**Rattus norvegicus RGD1308134, RCG33221, isoform CRA_c**

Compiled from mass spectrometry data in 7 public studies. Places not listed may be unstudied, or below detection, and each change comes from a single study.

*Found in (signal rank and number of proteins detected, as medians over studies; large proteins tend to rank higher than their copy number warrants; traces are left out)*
- thymus | rank 1900 of 3800 (1 study)
- heart primordium | rank 2600 of 7200 (1 study)
- R28 cells | rank 2500 of 4200 (1 study)
- primitive heart tube | rank 3600 of 7100 (1 study)
- neurointermediate lobe of pituitary | rank 4300 of 7400 (2 studies, 4000 to 4600)
- heart | rank 4600 of 6700 (1 study)

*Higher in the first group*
- 3 days of differentiation vs undifferentiated myoblasts — membrane-enriched fraction of rat L6 myoblast cell line differentiated into myotubes — 1.5× (n=3)
- 7-day myotubes vs undifferentiated myoblasts — membrane-enriched fraction of rat L6 myoblast cell line differentiated into myotubes — 1.5× (n=3)